**Phosphatidylserine, phosphatidic acid and lysophospholipid species in cultured human adipose stem cells**

Adipose stem cells were isolated from subcutaneous abdominal fat of a healthy adult donor and kept undifferentiated in culture with FGF-2. These are the unedited control cells from a study of ADH1B, a cytosolic alcohol dehydrogenase best known for ethanol breakdown that is also expressed in fat cells. Lipids were extracted and quantified by targeted HILIC LC-MS/MS covering phosphatidylserine, phosphatidic acid, lysophosphatidylcholine and lysophosphatidylethanolamine.

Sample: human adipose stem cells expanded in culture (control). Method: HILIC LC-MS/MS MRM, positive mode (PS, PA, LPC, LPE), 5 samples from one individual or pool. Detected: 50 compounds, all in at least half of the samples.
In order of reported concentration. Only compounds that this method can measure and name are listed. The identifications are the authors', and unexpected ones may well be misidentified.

| rank | compound | found in |
| --- | --- | --- |
| 1 | PS 36:1 | 5/5 |
| 2 | LPC 16:0 | 5/5 |
| 3 | PA 38:4 | 5/5 |
| 4 | LPC 18:0 | 5/5 |
| 5 | PS 34:1 | 5/5 |
| 6 | LPE 20:4 | 5/5 |
| 7 | PS 40:5 | 5/5 |
| 8 | LPE 22:5 | 5/5 |
| 9 | LPE 18:1 | 5/5 |
| 10 | PS 40:6 | 5/5 |
| 11 | PS 36:2 | 5/5 |
| 12 | LPE 22:6 | 5/5 |
| 13 | PS 38:3 | 5/5 |
| 14 | PS 38:4 | 5/5 |
| 15 | LPC 18:1 | 5/5 |
| 16 | PA 36:1 | 3/5 |
| 17 | LPE 22:4 | 5/5 |
| 18 | PA 36:2 | 5/5 |
| 19 | PS 40:4 | 5/5 |
| 20 | PA 38:5 | 5/5 |
| 21 | LPE 16:0 | 5/5 |
| 22 | LPE 18:0 | 5/5 |
| 23 | PA 34:2 | 5/5 |
| 24 | PA 40:5 | 5/5 |
| 25 | PA 38:3 | 4/5 |
| 26 | PA 36:3 | 5/5 |
| 27 | PS 34:0 | 5/5 |
| 28 | PS 36:0 | 5/5 |
| 29 | PS 38:6 | 5/5 |
| 30 | PS 38:5 | 5/5 |
| 31 | PS 38:2 | 5/5 |
| 32 | LPC 16:1 | 5/5 |
| 33 | LPE 20:5 | 5/5 |
| 34 | LPC 20:4 | 5/5 |
| 35 | PA 38:6 | 5/5 |
| 36 | PS 36:3 | 5/5 |
| 37 | PS 34:2 | 5/5 |
| 38 | LPE 18:2 | 5/5 |
| 39 | LPE 20:3 | 5/5 |
| 40 | PS 40:7 | 5/5 |
| 41 | LPE 16:1 | 5/5 |
| 42 | LPE 22:3 | 5/5 |
| 43 | LPC 22:5 | 5/5 |
| 44 | LPC 22:6 | 5/5 |
| 45 | PS 36:4 | 5/5 |
| 46 | LPC 18:2 | 5/5 |
| 47 | PA 38:2 | 3/5 |
| 48 | LPC 22:4 | 4/5 |
| 49 | LPC 20:3 | 4/5 |
| 50 | PS 34:3 | 4/5 |

PS 36:1 leads the panel, and PS 36:1 is usually mostly stearoyl-oleoyl PS in mammalian cells. Among the lysolipids, LPC 16:0 and LPC 18:0 rank highest, and arachidonoyl LPE 20:4 ranks high as well.